# CDC21 (Thymidylate synthase), Saccharomyces cerevisiae

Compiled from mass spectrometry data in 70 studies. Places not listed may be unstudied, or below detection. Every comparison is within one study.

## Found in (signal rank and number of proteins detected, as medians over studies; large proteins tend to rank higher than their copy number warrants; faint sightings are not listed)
- cultured cells [#1200 of 3300 (66 studies, middle half 1000 to 1600)]
- colonies [#1100 of 2500 (1 study)]

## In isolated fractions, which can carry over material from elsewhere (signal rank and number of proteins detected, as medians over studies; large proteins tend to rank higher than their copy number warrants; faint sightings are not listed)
- cultured cells, soluble fraction [#760 of 2700 (1 study)]
- cultured cells, cytosol [#760 of 2600 (1 study)]

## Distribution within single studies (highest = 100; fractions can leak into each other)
- fractions of cultured cells: cytosol 100, 1,000 g pellet 30, 24,000 g pellet 28, 3,000 g pellet 26, down to 6,000 g pellet 20

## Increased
- nitrogen limitation (C/N 30) vs carbon limitation, in Saccharomyces cerevisiae chemostat cultures at dilution rate 0.2 per hour: 1.3-fold (n=2)
- nitrogen limitation (C/N 50) vs carbon limitation, in Saccharomyces cerevisiae chemostat cultures at dilution rate 0.2 per hour: 1.4-fold (n=2)
- Zeocin vs untreated, in wild-type cells, in chromatin fraction of alpha-factor G1-arrested Saccharomyces cerevisiae cells: 1.5-fold (n=3)
- Hsf1 depletion with Msn2/Msn4 deletion vs wild type, at 37 °C for 60 min, in Saccharomyces cerevisiae cells: 2.6-fold (n=3)
- desiccated and rehydrated soluble fraction vs total lysate, in clarified lysate of Saccharomyces cerevisiae BY4742 cells from log-phase culture: 1.6-fold (n=3)

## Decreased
- 37 °C for 60 min vs 25 °C, wild type, in Saccharomyces cerevisiae cells: 2.9-fold (n=3)
- prior heat shock vs no heat shock, 20 h glucose starvation, in haploid Saccharomyces cerevisiae cells grown in SCD medium: 1.6-fold (n=4)

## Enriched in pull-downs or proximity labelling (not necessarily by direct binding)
- Hsp78-GFP pull-down vs control pull-down, in anti-GFP pull-downs from Saccharomyces cerevisiae cells grown in galactose medium: quantified only in WT Hsp78-GFP (n=4)

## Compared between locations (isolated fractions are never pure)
- Elo3-isolated ER membranes vs whole cell lysate, in Saccharomyces cerevisiae cells expressing Elo3 bait grown in SCD complete medium: 5.4-fold lower (n=3)
- Rtn1-isolated ER membranes vs whole cell lysate, in Saccharomyces cerevisiae cells expressing Rtn1 bait grown in SCD complete medium: 6.3-fold lower (n=3)